Drosophila melanogaster alpha-Est5 (Alpha-Esterase-5, isoform B) [A0A0B4K6V8]

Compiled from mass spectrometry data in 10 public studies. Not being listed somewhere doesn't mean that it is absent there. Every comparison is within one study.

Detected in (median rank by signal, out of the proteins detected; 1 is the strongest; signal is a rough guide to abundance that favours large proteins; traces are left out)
* midgut | #520 of 1400 (3 studies, 340 to 610)
* prepupa | #1400 of 6900 (1 study)
* head | #1400 of 5100 (2 studies, 560 to 2200)
* larva | #1900 of 5100 (2 studies, 1300 to 2500)
* whole body | #1900 of 4900 (2 studies, 1700 to 2100)
* testis | #3200 of 5700 (1 study)

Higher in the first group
* P. entomophila infection (6 h) vs uninfected — dissected guts of adult male Drosophila melanogaster — 2.2x (n=5)
* P. entomophila infection (16 h) vs uninfected — dissected guts of adult male Drosophila melanogaster — 2.4x (n=5)
* P. entomophila infection (16 h) vs uninfected — dissected guts of adult female Drosophila melanogaster — 2.6x (n=5)